**Antitoxin DinJ (dinJ), Escherichia coli**

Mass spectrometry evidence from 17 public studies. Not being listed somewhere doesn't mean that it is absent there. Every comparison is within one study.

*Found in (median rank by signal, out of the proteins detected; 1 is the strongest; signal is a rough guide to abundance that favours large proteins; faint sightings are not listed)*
cultured cells	#1400 of 2300 (12 studies, middle half 1200 to 1500)
cultured cells (Escherichia coli with Escherichia virus T7)	#1600 of 2700 (1 study)
biofilm	#1600 of 2400 (1 study)

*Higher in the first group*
5x rnpA49 amplification vs rnpA49 parent, both at 40 C, in Escherichia coli K-12 MG1655 cultures: 1.6x (n=2)
Resc4 expression vs natural metC expression, in soluble fraction of E. coli delta metC cells grown in minimal medium to stationary phase: quantified only in Resc4 soluble (n=3)

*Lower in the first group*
editing-deficient IleRS vs wild-type IleRS, both with clpB deletion and norvaline added, in Escherichia coli K-12 cells: 1.7x (n=4)
hfq deletion vs wild type, in Escherichia coli K-12 MG1655 cells grown in Gutnick minimal medium and nitrogen-starved for 24 h: 1.3x (n=3)